## TFCD – Tubulin-folding cofactor D in Arabidopsis thaliana

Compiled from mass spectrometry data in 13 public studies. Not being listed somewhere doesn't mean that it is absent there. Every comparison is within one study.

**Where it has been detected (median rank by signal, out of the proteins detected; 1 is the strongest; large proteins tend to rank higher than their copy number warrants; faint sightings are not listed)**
* cell suspension culture [#2300 of 4800 (1 study)]
* leaf epidermis [#2600 of 3700 (1 study)]
* seed [#3900 of 7800 (1 study)]
* seedling [#3300 of 5500 (2 studies, 3200 to 3400)]
* cultured cells [#3200 of 5100 (2 studies, 1900 to 4600)]
* root [#4100 of 7100 (4 studies, 3000 to 4400)]

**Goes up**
* carbon starvation vs control with carbon, in atg5 knockout, in Arabidopsis thaliana plants: 2.3-fold (n=4)

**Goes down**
* Cvi-0 vs Col-0, imbibed seeds, monosomal fraction, in seeds of Arabidopsis thaliana accession Cvi-0 vs seeds of Arabidopsis thaliana accession Col-0: 2.1-fold (n=3)
* nitrogen starvation vs control with nitrogen, in Arabidopsis thaliana Col-0 plants: 1.6-fold (n=4)
* nitrogen starvation vs control with nitrogen, in atg5 knockout, in Arabidopsis thaliana plants: 1.7-fold (n=4)